# ftsI Peptidoglycan D,D-transpeptidase FtsI in Bordetella pertussis

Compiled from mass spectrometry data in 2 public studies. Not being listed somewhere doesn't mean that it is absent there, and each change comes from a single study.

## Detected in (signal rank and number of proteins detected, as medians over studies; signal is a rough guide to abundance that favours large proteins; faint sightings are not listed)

* cultured cells	rank 1100 of 2300 (1 study)

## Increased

* Bordetella pertussis Tohama I cultured in Steiner-Scholte medium | hfq deletion vs wild type, both in iron-replete medium | quantified only in hfq mutant iron-replete (n=4)
* Bordetella pertussis Tohama I cultured in Steiner-Scholte medium | iron-depleted vs iron-replete medium, wild type | quantified only in WT iron-depleted (n=4)
* Bordetella pertussis Tohama I cultured in Steiner-Scholte medium | iron-depleted vs iron-replete medium, hfq mutant | 6x (n=4)